**Mus musculus Ndp – Norrin [P48744]**

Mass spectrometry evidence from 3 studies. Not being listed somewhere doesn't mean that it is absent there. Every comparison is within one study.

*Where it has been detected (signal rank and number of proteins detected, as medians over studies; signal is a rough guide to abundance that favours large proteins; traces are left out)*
- microglia  #4600 of 8300 (2 studies, 2600 to 6500)
- hippocampal neurons  #4700 of 8000 (1 study)

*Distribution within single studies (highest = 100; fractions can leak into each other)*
- microglia 100, cultured microglia 9